# Anionic metabolite changes in gastrocnemius muscle of FoxO1-overexpressing transgenic mice

FoxO1 is a transcription factor that activates atrophy genes in skeletal muscle, and mice engineered to overexpress it develop severe muscle wasting. Gastrocnemius from 11-week-old male transgenic mice was compared with that of age-matched control males by capillary electrophoresis mass spectrometry in negative mode.

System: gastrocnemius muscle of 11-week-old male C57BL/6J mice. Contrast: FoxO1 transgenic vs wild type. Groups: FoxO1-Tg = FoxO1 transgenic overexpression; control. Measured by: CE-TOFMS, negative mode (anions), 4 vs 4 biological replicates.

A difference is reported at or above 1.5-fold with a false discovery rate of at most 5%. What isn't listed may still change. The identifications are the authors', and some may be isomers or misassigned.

Of 61 compounds compared, 7 were higher and 7 lower in “FoxO1-Tg” than in “control”.

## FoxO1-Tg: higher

| name | fold change | consistent replicates | q |
| --- | --- | --- | --- |
| CMP | 3.1-fold | 4/4 | 0.0003 |
| Phosphoenolpyruvic acid | 3-fold | 4/4 | 0.001 |
| UMP | 2.7-fold | 4/4 | 0.0003 |
| GMP | 2.1-fold | 4/4 | 0.001 |
| 3-Hydroxybutyric acid | 1.7-fold | 4/4 | 0.03 |
| AMP | 1.6-fold | 4/4 | 0.005 |
| CDP | 1.6-fold | 4/4 | 0.005 |

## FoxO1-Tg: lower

| name | fold change | consistent replicates | q |
| --- | --- | --- | --- |
| CMP-N-acetylneuraminic acid | 1.9-fold | 4/4 | 0.008 |
| Glucose 6-phosphate | 1.9-fold | 4/4 | 0.01 |
| Isocitric acid | 1.8-fold | 4/4 | 0.04 |
| Fructose 6-phosphate | 1.8-fold | 4/4 | 0.02 |
| Dihydroxyacetone phosphate | 1.7-fold | 4/4 | 0.04 |
| Fructose 1,6-bisphosphate | 1.7-fold | 4/4 | 0.001 |
| 2,3-Bisphosphoglyceric acid | 1.6-fold | 4/4 | 0.03 |

Nucleoside monophosphates (CMP, UMP, GMP, AMP) increase, suggesting greater nucleotide breakdown. Hexose phosphates and dihydroxyacetone phosphate decrease moderately, while phosphoenolpyruvate rises about threefold. The ketone body 3-hydroxybutyrate is also higher.